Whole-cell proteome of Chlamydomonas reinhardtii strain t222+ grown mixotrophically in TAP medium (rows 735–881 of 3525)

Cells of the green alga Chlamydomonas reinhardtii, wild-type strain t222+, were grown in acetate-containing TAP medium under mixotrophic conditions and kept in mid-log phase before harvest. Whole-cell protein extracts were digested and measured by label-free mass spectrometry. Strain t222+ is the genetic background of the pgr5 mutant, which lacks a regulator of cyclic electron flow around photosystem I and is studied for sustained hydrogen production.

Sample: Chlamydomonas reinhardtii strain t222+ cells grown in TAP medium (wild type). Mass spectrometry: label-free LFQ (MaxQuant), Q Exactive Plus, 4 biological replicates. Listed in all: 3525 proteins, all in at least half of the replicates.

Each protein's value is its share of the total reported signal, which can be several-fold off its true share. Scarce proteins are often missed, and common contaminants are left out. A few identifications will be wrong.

Gene	Accession	Name	Share (%)	Found in
CPN60B1	CHLRE_17g741450v5	Chaperonin 60B1___(1 of 3) K04077 - chaperonin GroEL (groEL, HSPD1)	0.018	4/4
CHLRE_17g696250v5	CHLRE_17g696250v5	(1 of 2) K03260 - translation initiation factor 4G (EIF4G)	0.018	4/4
SRS4	CHLRE_09g408200v5	Serine/arginine-rich pre-mRNA splicing factor___(1 of 2) K12896 - splicing factor, arginine/serine-rich 7 (SFRS7)	0.018	4/4
SHKG1	CHLRE_03g181300v5	5-enolpyruvylshikimate-3-phosphate (EPSP) synthase (EC 2.5.1.19)___(1 of 1) 2.5.1.19 - 3-phosphoshikimate 1-carboxyvinyltransferase / EPSP synthase	0.018	4/4
RPN3	CHLRE_06g275650v5	26S proteasome regulatory subunit___(1 of 1) K03033 - 26S proteasome regulatory subunit N3 (PSMD3, RPN3)	0.018	4/4
CHLRE_03g145747v5	CHLRE_03g145747v5	Chorismate synthase___(1 of 1) 4.2.3.5 - Chorismate synthase / 5-enolpyruvylshikimate-3-phosphate phospholyase	0.017	4/4
TOM40	CHLRE_10g424450v5	40 kDa translocon at mitochondrial outer envelope membrane___(1 of 1) K11518 - mitochondrial import receptor subunit TOM40 (TOM40)	0.017	4/4
GLB1	CHLRE_07g357350v5	Nitrogen regulatory protein PII___(1 of 1) PTHR30115:SF11 - NITROGEN REGULATORY PROTEIN P-II HOMOLOG	0.017	4/4
TSV2	CHLRE_12g537100v5	Valyl-tRNA synthetase___(1 of 1) PTHR11946//PTHR11946:SF5 - ISOLEUCYL, LEUCYL, TYROSYL, VALYL AND METHIONYL-TRNA SYNTHETASES // VALYL-TRNA SYNTHETASE, ISOFORM A	0.017	4/4
POA1	CHLRE_17g705400v5	20S proteasome alpha subunit A___(1 of 1) K02730 - 20S proteasome subunit alpha 1 (PSMA6)	0.017	4/4
CHLRE_13g589450v5	CHLRE_13g589450v5	(1 of 3) PTHR10338:SF110 - VON WILLEBRAND FACTOR A DOMAIN-CONTAINING PROTEIN 5A	0.017	4/4
CGL129	CHLRE_05g233950v5	Conserved in the Green Lineage___(1 of 1) PTHR33222//PTHR33222:SF4 - FAMILY NOT NAMED // PROTEIN CURVATURE THYLAKOID 1A, CHLOROPLASTIC	0.017	4/4
CHLRE_14g632775v5	CHLRE_14g632775v5	(1 of 1) K03035 - 26S proteasome regulatory subunit N5 (PSMD12, RPN5)	0.017	4/4
CHLRE_14g631900v5	CHLRE_14g631900v5	Similar to Putative Serine Protease___(1 of 1) K14648 - poly(U)-specific endoribonuclease (ENDOU, PP11)	0.017	4/4
CHLRE_16g694850v5	CHLRE_16g694850v5	Arginine biosynthesis bifunctional protein ArgJ, chloroplastic	0.017	4/4
IPB1	CHLRE_01g034000v5	Importin beta___(1 of 1) K14293 - importin subunit beta-1 (KPNB1)	0.017	4/4
PGR5	CHLRE_05g242400v5	Proton-gradient related___(1 of 1) PTHR35709//PTHR35709:SF1 - FAMILY NOT NAMED // PROTEIN PROTON GRADIENT REGULATION 5, CHLOROPLASTIC	0.017	4/4
CHLRE_02g095146v5	CHLRE_02g095146v5	//unknown protein//	0.017	4/4
CHLRE_12g560300v5	CHLRE_12g560300v5	(1 of 1) PTHR24012:SF318 - RNA-BINDING (RRM/RBD/RNP MOTIFS) FAMILY PROTEIN	0.017	4/4
CHLRE_06g278195v5	CHLRE_06g278195v5	//unknown protein//	0.017	4/4
RHM2	CHLRE_02g083800v5	dTDP-glucose 4,6-dehydratase___(1 of 1) K12450 - UDP-glucose 4,6-dehydratase (RHM)	0.017	4/4
PEPC2	CHLRE_03g171950v5	Phosphoenolpyruvate carboxylase___(1 of 2) K01595 - phosphoenolpyruvate carboxylase (ppc)	0.017	4/4
RIB72	CHLRE_02g091700v5	Protofilament ribbon protein of flagellar microtubules___(1 of 2) PTHR12086:SF9 - EF-HAND DOMAIN-CONTAINING PROTEIN 1	0.017	4/4
CHLRE_06g282000v5	CHLRE_06g282000v5	starch synthase	0.017	4/4
GRX6	CHLRE_01g047800v5		0.017	4/4
CHLRE_06g269650v5	CHLRE_06g269650v5	(1 of 1) PF00686//PF02037 - Starch binding domain (CBM_20) // SAP domain (SAP)	0.017	4/4
CHLRE_08g361850v5	CHLRE_08g361850v5	(1 of 1) PF05981 - CreA protein (CreA)	0.017	4/4
POA3	CHLRE_10g418100v5	20S proteasome alpha subunit C___(1 of 1) K02728 - 20S proteasome subunit alpha 3 (PSMA4)	0.017	4/4
CHLRE_02g094250v5	CHLRE_02g094250v5	(1 of 2) K13354 - solute carrier family 25 (peroxisomal adenine nucleotide transporter), member 17 (SLC25A17, PMP34)	0.016	4/4
CHLRE_05g245158v5	CHLRE_05g245158v5	(1 of 4) 3.6.3.16 - Arsenite-transporting ATPase / Arsenite-translocating ATPase	0.016	4/4
NUO13	CHLRE_11g467767v5	NADH:ubiquinone oxidoreductase 18 kDa subunit___(1 of 1) K11352 - NADH dehydrogenase (ubiquinone) 1 alpha subcomplex subunit 12 (NDUFA12)	0.016	4/4
SEC31	CHLRE_12g522450v5	COP-II coat subunit___(1 of 1) K14005 - protein transport protein SEC31 (SEC31)	0.016	4/4
PRPL32	CHLRE_07g352850v5	Chloroplast ribosomal protein L32___(1 of 2) PF01783 - Ribosomal L32p protein family (Ribosomal_L32p)	0.016	4/4
SUFC	CHLRE_07g339700v5	Iron-sulfur cluster assembly protein___(1 of 1) K09013 - Fe-S cluster assembly ATP-binding protein (sufC)	0.016	4/4
CLPC1	CHLRE_02g143307v5	ClpC chaperone, Hsp100 family	0.016	4/4
CHLRE_08g365632v5	CHLRE_08g365632v5	Phosphoprotein phosphatase 2C-related___(1 of 14) KOG0698 - Serine/threonine protein phosphatase	0.016	4/4
PPX1	Cre09.g396300.t1.2	Protoporphyrinogen oxidase___(1 of 1) 1.3.3.4 - Protoporphyrinogen oxidase / Protoporphyrinogenase	0.016	4/4
RPP1	P29763	Large ribosomal subunit protein P1	0.016	4/4
STA11	CHLRE_03g181500v5	4-alpha-glucanotransferase___(1 of 1) PTHR32438//PTHR32438:SF5 - FAMILY NOT NAMED // 4-ALPHA-GLUCANOTRANSFERASE DPE1, CHLOROPLASTIC/AMYLOPLASTIC	0.016	4/4
POA7	CHLRE_14g619550v5	20S proteasome alpha subunit G___(1 of 1) K02727 - 20S proteasome subunit alpha 7 (PSMA3)	0.016	4/4
CHLRE_03g182450v5	CHLRE_03g182450v5	Uncharacterized protein	0.016	4/4
RPN2	CHLRE_17g727950v5	26S proteasome regulatory subunit___(1 of 1) K03032 - 26S proteasome regulatory subunit N2 (PSMD1, RPN2)	0.016	4/4
MME6	CHLRE_06g251400v5	NADP-dependent malic enzyme___(1 of 5) 1.1.1.40	0.016	4/4
PYR2	CHLRE_02g079700v5	Aspartate carbamoyltransferase___(1 of 1) 2.1.3.2 - Aspartate carbamoyltransferase / Carbamylaspartotranskinase	0.016	4/4
ANK22	CHLRE_03g173350v5	CR074 protein	0.016	4/4
CPLD59	CHLRE_09g404000v5	thylakoid lumenal 17.4 kDa protein___(1 of 2) PTHR14136:SF11 - THYLAKOID LUMENAL 17.4 KDA PROTEIN, CHLOROPLASTIC	0.016	4/4
CHLRE_06g293582v5	CHLRE_06g293582v5	(1 of 1) PTHR11946//PTHR11946:SF51 - ISOLEUCYL, LEUCYL, TYROSYL, VALYL AND METHIONYL-TRNA SYNTHETASES // LEUCINE--TRNA LIGASE, CYTOPLASMIC	0.016	4/4
LAL1	CHLRE_17g724200v5	La protein___(1 of 1) K11090 - lupus La protein (LA, SSB)	0.016	4/4
PRPL11	CHLRE_10g423650v5	Chloroplast ribosomal protein L11___(1 of 1) PTHR11661//PTHR11661:SF7 - 60S RIBOSOMAL PROTEIN L12 // 50S RIBOSOMAL PROTEIN L11, CHLOROPLASTIC-RELATED	0.016	4/4
TEF10a	CHLRE_03g146167v5	Uncharacterized protein	0.016	4/4
CHLRE_10g419950v5	CHLRE_10g419950v5	(1 of 5) PF00536 - SAM domain (Sterile alpha motif) (SAM_1)	0.016	4/4
PSBP6	CHLRE_07g328200v5	PsbP-like protein of thylakoid lumen___(1 of 1) PTHR31407//PTHR31407:SF7 - FAMILY NOT NAMED // PSBP DOMAIN-CONTAINING PROTEIN 5, CHLOROPLASTIC	0.016	4/4
METC	CHLRE_16g669550v5	Cystathionine beta-lyase___(1 of 1) 4.4.1.8 - Cystathionine beta-lyase / Cystine lyase	0.016	4/4
CHLRE_05g232002v5	CHLRE_05g232002v5	acyl-CoA oxidase/dehydrogenase superfamily protein___(1 of 2) PTHR10909:SF317 - ACYL-COENZYME A OXIDASE 2, PEROXISOMAL	0.016	4/4
OMT2	CHLRE_17g713200v5	Oxoglutarate:malate antiporter___(1 of 2) PTHR10283:SF76 - DICARBOXYLATE TRANSPORTER 1, CHLOROPLASTIC	0.016	4/4
CHLRE_01g000350v5	CHLRE_01g000350v5	possible oxidoreductase___(1 of 1) 1.14.13.12 - Benzoate 4-monooxygenase / p-hydroxybenzoate hydroxylase	0.016	4/4
GUK2	CHLRE_09g394102v5	Guanylate kinase___(1 of 1) PTHR23117//PTHR23117:SF13 - GUANYLATE KINASE-RELATED // GUANYLATE KINASE	0.016	4/4
DAAK1	CHLRE_01g029750v5	ODA5-Associated Adenylate Kinase___(1 of 1) PTHR23359//PTHR23359:SF70 - NUCLEOTIDE KINASE // ADENYLATE KINASE-1, ISOFORM B	0.016	4/4
CHLRE_16g681850v5	CHLRE_16g681850v5	(1 of 2) 2.4.2.9//2.7.1.48 - Uracil phosphoribosyltransferase / UMP pyrophosphorylase // Uridine kinase / Uridine monophosphokinase	0.016	4/4
rps12	P14149	Small ribosomal subunit protein uS12c	0.016	4/4
RPT1	CHLRE_14g625400v5	26S proteasome regulatory subunit___(1 of 1) K03061 - 26S proteasome regulatory subunit T1 (PSMC2, RPT1)	0.016	4/4
CHLRE_16g651923v5	CHLRE_16g651923v5	(1 of 1) PTHR10668//PTHR10668:SF5 - PHYTOENE DEHYDROGENASE // BIOGENESIS OF LYSOSOME-RELATED ORGANELLES COMPLEX 1 SUBUNIT 2	0.015	4/4
CHLRE_11g467550v5	CHLRE_11g467550v5	Dihydroorotase/amidohydrolase___(1 of 1) 3.5.2.3 - Dihydroorotase / DHOase	0.015	4/4
CHLRE_16g695100v5	CHLRE_16g695100v5	(1 of 1) PTHR10909//PTHR10909:SF331 - ELECTRON TRANSPORT OXIDOREDUCTASE // ACYL-COENZYME A OXIDASE 4, PEROXISOMAL	0.015	4/4
CHLRE_11g467400v5	CHLRE_11g467400v5	//unknown protein//	0.015	4/4
NDA2	CHLRE_19g750547v5	thylakoid NADH dehydrogenase___(1 of 3) K17871 - NADH:ubiquinone reductase (non-electrogenic) (ndh1)	0.015	4/4
HMOX1	CHLRE_10g423500v5	Heme oxygenase___(1 of 1) PTHR35703:SF2 - HEME OXYGENASE 4, CHLOROPLASTIC	0.015	4/4
CHLRE_17g707900v5	CHLRE_17g707900v5	//unknown protein//	0.015	4/4
CHLRE_05g233305v5	CHLRE_05g233305v5	Uncharacterized protein	0.015	4/4
PRP19	CHLRE_02g073650v5	Spliceosome Component, nuclear pre-mRNA splicing factor___(1 of 1) K10599 - pre-mRNA-processing factor 19 (PRPF19, PRP19)	0.015	4/4
CAH1	P20507	Carbonic anhydrase 1	0.015	4/4
CHLRE_03g168700v5	CHLRE_03g168700v5	Phosphoglycolate phosphatase/4-nitrophenylphosphatase___(1 of 1) PTHR19288//PTHR19288:SF33 - 4-NITROPHENYLPHOSPHATASE-RELATED // PHOSPHOGLYCOLATE PHOSPHATASE 2	0.015	4/4
CHLRE_03g150700v5	CHLRE_03g150700v5	(1 of 1) KOG1710//KOG4214 - MYND Zn-finger and ankyrin repeat protein // Myotrophin and similar proteins	0.015	4/4
CHLRE_12g499800v5	CHLRE_12g499800v5	//unknown protein//	0.015	4/4
CHLRE_12g503300v5	CHLRE_12g503300v5	(1 of 1) 4.1.1.21 - Phosphoribosylaminoimidazole carboxylase / AIR carboxylase	0.015	4/4
RPL7AE	CHLRE_06g249250v5	Cytosolic 80S ribosomal protein L7ae___(1 of 1) K12845 - U4/U6 small nuclear ribonucleoprotein SNU13 (SNU13, NHP2L)	0.015	4/4
PMM	CHLRE_14g626900v5	Phophomannomutase___(1 of 1) K17497 - phosphomannomutase (PMM)	0.015	4/4
CHLRE_06g278221v5	CHLRE_06g278221v5	Uncharacterized protein	0.015	4/4
NAGK1	CHLRE_01g015000v5	Acetylglutamate kinase___(1 of 1) 2.7.2.8 - Acetylglutamate kinase	0.015	4/4
HTA14	CHLRE_06g264750v5	Histone H2A___(1 of 30) K11251 - histone H2A (H2A)	0.015	4/4
CAM3	CHLRE_01g016300v5	Calmodulin-like protein___(1 of 61) PF13499 - EF-hand domain pair (EF-hand_7)	0.015	4/4
CHLRE_12g498450v5	CHLRE_12g498450v5	(1 of 1) K11493 - regulator of chromosome condensation (RCC1)	0.015	4/4
PAT1	CHLRE_17g699000v5	Phosphate acetyltransferase___(1 of 2) 2.3.1.8 - Phosphate acetyltransferase / Phosphotransacetylase	0.015	4/4
CHLRE_17g746597v5	CHLRE_17g746597v5	(1 of 2) K16296 - serine carboxypeptidase-like clade I	0.015	4/4
DRC3	A8IVX2	Dynein regulatory complex subunit 3	0.015	3/4
AP2A1	CHLRE_12g488850v5	Alpha2-Adaptin___(1 of 1) K11824 - AP-2 complex subunit alpha (AP2A)	0.015	4/4
TL19	CHLRE_03g198850v5	Thylakoid llumen protein___(1 of 2) PTHR31407//PTHR31407:SF18 - FAMILY NOT NAMED // PSBP DOMAIN-CONTAINING PROTEIN 4, CHLOROPLASTIC	0.015	4/4
CHLRE_17g741000v5	CHLRE_17g741000v5	(1 of 1) K13249 - translocon-associated protein subunit alpha (SSR1)	0.015	4/4
CHLRE_17g726850v5	CHLRE_17g726850v5	Similar to Sjogren Syndrome Antigen A2___(1 of 3) K11089 - 60 kDa SS-A/Ro ribonucleoprotein (TROVE2, SSA2)	0.015	4/4
FAP179	CHLRE_17g742300v5	Flagellar Associated Protein 179___(1 of 6) K00799 - glutathione S-transferase (GST, gst)	0.015	4/4
STT7	Q84V18	Serine/threonine-protein kinase stt7, chloroplastic	0.015	4/4
CHLRE_09g410600v5	CHLRE_09g410600v5	Phosphoprotein phosphatase 2C-related___(1 of 3) K17499 - protein phosphatase 1G	0.015	4/4
FAP295	CHLRE_16g663200v5	Flagellar Associated Protein 295___(1 of 2) PTHR24353:SF37 - PROTEIN KINASE DC1-RELATED	0.015	4/4
CPX1	Cre02.g085450.t1.2	Coproporphyrinogen III oxidase___(1 of 1) PTHR10755:SF0 - OXYGEN-DEPENDENT COPROPORPHYRINOGEN-III OXIDASE, MITOCHONDRIAL	0.015	4/4
RPN6	CHLRE_02g097650v5	26S proteasome regulatory subunit___(1 of 1) K03036 - 26S proteasome regulatory subunit N6 (PSMD11, RPN6)	0.015	4/4
PRX4	CHLRE_02g080900v5	Peroxiredoxin, type II___(1 of 1) PTHR10430//PTHR10430:SF19 - PEROXIREDOXIN // SUBFAMILY NOT NAMED	0.014	4/4
EIF3G	CHLRE_06g269450v5	Eukaryotic translation initiation factor 3, subunit G___(1 of 1) K03248 - translation initiation factor 3 subunit G (EIF3G)	0.014	4/4
CHLRE_11g467700v5	CHLRE_11g467700v5	Uroporphyrinogen decarboxylase	0.014	4/4
IDI1	CHLRE_11g467544v5	Isopentenyl-diphosphate delta-isomerase___(1 of 1) K01823 - isopentenyl-diphosphate delta-isomerase (idi, IDI)	0.014	4/4
CLPD1	CHLRE_10g465550v5	ClpD chaperone, Hsp100 family___(1 of 1) K03696 - ATP-dependent Clp protease ATP-binding subunit ClpC (clpC)	0.014	4/4
LMR1	CHLRE_09g393765v5	LysM domain-containing protein	0.014	4/4
RPT5	CHLRE_10g439150v5	26S proteasome regulatory subunit___(1 of 1) K03065 - 26S proteasome regulatory subunit T5 (PSMC3, RPT5)	0.014	4/4
NUOA8	CHLRE_07g333900v5	ubiquinol-cytochrome c oxidoreductase chaperone___(1 of 1) K03952 - NADH dehydrogenase (ubiquinone) 1 alpha subcomplex subunit 8 (NDUFA8)	0.014	4/4
CHLD	CHLRE_05g242000v5	Magnesium chelatase subunit D, chloroplast precursor___(1 of 1) K03404 - magnesium chelatase subunit D (chlD, bchD)	0.014	4/4
CHLRE_01g055420v5	CHLRE_01g055420v5	(1 of 1) K04354 - serine/threonine-protein phosphatase 2A regulatory subunit B (PPP2R2)	0.014	4/4
CHLRE_01g044600v5	CHLRE_01g044600v5	(1 of 2) PF17047 - Synaptotagmin-like mitochondrial-lipid-binding domain (SMP_LBD)	0.014	4/4
FAP191	CHLRE_10g456000v5	Flagellar Associated Protein191___(1 of 4) K03809 - NAD(P)H dehydrogenase (quinone) (wrbA)	0.014	4/4
RPT6	CHLRE_04g216600v5	26S proteasome regulatory subunit___(1 of 1) K03066 - 26S proteasome regulatory subunit T6 (PSMC5, RPT6)	0.014	4/4
GTR26	CHLRE_14g614100v5	Dolichyl-diphosphooligosaccharide-protein glycosyltransferase___(1 of 1) K12670 - oligosaccharyltransferase complex subunit beta (WBP1)	0.014	4/4
EIF3H	CHLRE_16g676314v5	Eukaryotic translation initiation factor 3, subunit H___(1 of 1) K03247 - translation initiation factor 3 subunit H (EIF3H)	0.014	4/4
LCI9	CHLRE_09g394473v5	Low-CO2-inducible protein___(1 of 5) 3.2.1.3 - Glucan 1,4-alpha-glucosidase / Lysosomal alpha-glucosidase	0.014	4/4
IDH1	CHLRE_17g728800v5		0.014	4/4
CHLRE_09g394550v5	CHLRE_09g394550v5	ribose-phosphate diphosphokinase	0.014	4/4
rpoB1	Q8HTL6	DNA-directed RNA polymerase subunit beta N-terminal section	0.014	4/4
APE1	CHLRE_16g665250v5	acclimation of photosynthesis to environment___(1 of 1) PF11016 - Protein of unknown function (DUF2854) (DUF2854)	0.014	4/4
ATPVA2	CHLRE_09g402500v5	Vacuolar ATP synthase subunit A___(1 of 3) K02154 - V-type H+-transporting ATPase subunit a (ATPeV0A, ATP6N)	0.014	4/4
AAP1	CHLRE_10g435300v5	Aspartyl aminopeptidase-like protein___(1 of 1) 3.4.11.21 - Aspartyl aminopeptidase	0.014	4/4
FKB16-2	CHLRE_16g675550v5	Peptidyl-prolyl cis-trans isomerase, FKBP-type___(1 of 1) PTHR10516:SF281 - 12 KDA FK506-BINDING PROTEIN	0.014	4/4
CHLRE_02g118850v5	CHLRE_02g118850v5	(1 of 1) K08762 - diazepam-binding inhibitor (GABA receptor modulator, acyl-CoA-binding protein) (DBI, ACBP)	0.014	4/4
PNO1	CHLRE_06g271200v5	Pyridine nucleotide-disulphide oxidoreductase___(1 of 1) 1.6.3.3 - NADH oxidase (H(2)O(2)-forming) / H(2)O(2)-forming NADH oxidase	0.014	4/4
GSR1	CHLRE_06g262100v5	Glutathione reductase___(1 of 2) 1.8.1.7 - Glutathione-disulfide reductase / NADPH:oxidized-glutathione oxidoreductase	0.014	4/4
DRP2	CHLRE_02g079550v5	Dynamin-related GTPase, involved in circadian rhythms___(1 of 1) K01528 - dynamin GTPase (DNM)	0.014	4/4
FAP113	CHLRE_07g321400v5	Membrane-associated hydroxyproline-rich glycoprotein 6___(1 of 2) PTHR16861 - GLYCOPROTEIN 38	0.014	4/4
CHLRE_17g697650v5	CHLRE_17g697650v5	(1 of 1) K01354 - oligopeptidase B (ptrB)	0.014	4/4
CHLRE_03g176100v5	CHLRE_03g176100v5	(1 of 1) K18732 - SAP domain-containing ribonucleoprotein (SARNP, CIP29, THO1)	0.014	4/4
PRPL21	CHLRE_06g299000v5	Chloroplast ribosomal protein L21___(1 of 1) PTHR21349//PTHR21349:SF3 - 50S RIBOSOMAL PROTEIN L21 // SUBFAMILY NOT NAMED	0.014	4/4
FKB16-3	CHLRE_12g530300v5	peptidyl-prolyl cis-trans isomerase, FKBP-type___(1 of 1) PTHR10516//PTHR10516:SF264 - PEPTIDYL-PROLYL CIS-TRANS ISOMERASE // FK506-BINDING PROTEIN 1	0.014	4/4
DPS1	CHLRE_02g107300v5	Dihydrodipicolinate synthase___(1 of 1) 4.3.3.7 - 4-hydroxy-tetrahydrodipicolinate synthase / Dihydrodipicolinate synthetase	0.014	4/4
AP1B1	CHLRE_11g478156v5	Beta1-Adaptin___(1 of 1) K12392 - AP-1 complex subunit beta-1 (AP1B1)	0.014	4/4
CHLRE_02g142352v5	CHLRE_02g142352v5	(1 of 1) 6.1.1.21 - Histidine--tRNA ligase / Histidyl-tRNA synthetase	0.014	4/4
MCP11	CHLRE_06g295400v5	Mitochondrial substrate carrier protein___(1 of 1) PTHR24089:SF223 - MITOCHONDRIAL SUBSTRATE CARRIER FAMILY PROTEIN G	0.014	4/4
CCT1	CHLRE_10g439100v5	T-complex protein 1, alpha subunit___(1 of 1) K09493 - T-complex protein 1 subunit alpha (CCT1, TCP1)	0.014	4/4
FAB2	CHLRE_17g701700v5	plastid acyl-ACP desaturase___(1 of 2) K03921 - acyl- (DESA1)	0.014	4/4
CHLRE_13g602350v5	CHLRE_13g602350v5	(1 of 1) K01609 - indole-3-glycerol phosphate synthase (trpC)	0.014	4/4
HIS7	CHLRE_11g481500v5	Imidazole glycerol phosphate synthase___(1 of 1) K01663 - glutamine amidotransferase / cyclase (HIS7)	0.014	4/4
CUL3	CHLRE_17g734400v5	Ubiquitin ligase SCF complex subunit Cullin___(1 of 1) K03347 - cullin 1 (CUL1, CDC53)	0.014	4/4
NAB1	Cre06.g268600.t1.2		0.014	4/4
PRPL31	CHLRE_08g365400v5	Chloroplast ribosomal protein L31___(1 of 1) K02909 - large subunit ribosomal protein L31 (RP-L31, rpmE)	0.014	4/4
MAPK6	CHLRE_12g508900v5	Mitogen-Activated Protein Kinase 6___(1 of 3) K04371 - mitogen-activated protein kinase 1/3 (MAPK1_3)	0.013	4/4
ISG2	CHLRE_16g693601v5	Hydroxyproline-rich cell wall protein___(1 of 5) PTHR16631:SF9 - GLUCAN 1,3-BETA-GLUCOSIDASE	0.013	4/4
HSK2	CHLRE_02g082250v5	Homoserine kinase___(1 of 1) K00872 - homoserine kinase (thrB1)	0.013	4/4
CHLRE_12g524400v5	CHLRE_12g524400v5	(1 of 1) PTHR11977//PTHR11977:SF16 - VILLIN // VILLIN-LIKE PROTEIN QUAIL	0.013	4/4
CHLRE_10g457700v5	CHLRE_10g457700v5	calcium/calmodulin-dependent protein kinase type 1D-like___(1 of 1) K08794 - calcium/calmodulin-dependent protein kinase I (CAMK1)	0.013	4/4
CHLRE_17g708500v5	CHLRE_17g708500v5	//unknown protein//	0.013	3/4
CSK6	CHLRE_14g619166v5	Casein kinase II-related Ser/Thr kinase, alpha chain___(1 of 3) K03097 - casein kinase II subunit alpha (CSNK2A)	0.013	4/4
CHLRE_06g284550v5	CHLRE_06g284550v5	//unknown protein//	0.013	4/4
LAL3	CHLRE_10g441200v5	La-domain RNA-binding protein___(1 of 1) K18757 - la-related protein 1 (LARP1)	0.013	4/4